# BMP6 Bone morphogenetic protein 6, Homo sapiens [P22004]

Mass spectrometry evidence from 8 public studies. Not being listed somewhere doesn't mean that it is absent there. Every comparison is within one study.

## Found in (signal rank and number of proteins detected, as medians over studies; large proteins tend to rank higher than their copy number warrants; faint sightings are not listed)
  HUVEC	no. 4700 of 8900 (2 studies)
  blood outgrowth endothelial cells	no. 5100 of 8300 (1 study)
  liver endothelial cells	no. 5400 of 8400 (1 study)
  aortic endothelial cells	no. 5500 of 8600 (1 study)
  cardiac endothelial cells	no. 5800 of 8400 (1 study)
  brain endothelial cells	no. 5900 of 8500 (1 study)

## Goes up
  microsatellite stable colorectal cancer vs healthy colon [newly synthesized secreted proteins in culture medium of patient-derived colon organoids]: 8-fold (n=3)
  1% O2 vs 20% O2 for 7 days [primary human coronary artery endothelial cells cultured for 7 days]: quantified only in 1% O2 (n=5)
  100 nM carfilzomib (4 h) vs DMSO [human OPM2 multiple myeloma cells]: 1.6-fold (n=3)
  3 nM carfilzomib (16 h) vs DMSO [human OPM2 multiple myeloma cells]: 2.1-fold (n=3)

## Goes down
  LPS (24 h) vs untreated [differentiated polarized monolayers of human ARPE-19 cells]: 1.4-fold (n=3)

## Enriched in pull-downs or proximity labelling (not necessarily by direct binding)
  nanoparticle set A enrichment vs no nanoparticles [human cerebrospinal fluid peptides in the flow-through of mixed-mode anion exchange glycopeptide enrichment]: quantified only in Nanoparticle A (n=2)
  nanoparticle set B enrichment vs no nanoparticles [human cerebrospinal fluid peptides in the flow-through of mixed-mode anion exchange glycopeptide enrichment]: quantified only in Nanoparticle B (n=2)
  guanidine-extracted ECM-enriched fraction vs tissue lysis buffer soluble fraction [engineered vascular tissues (fibrin-based 3D hydrogels) from primary human aortic smooth muscle cells, deglycosylated]: 5.8-fold (n=7)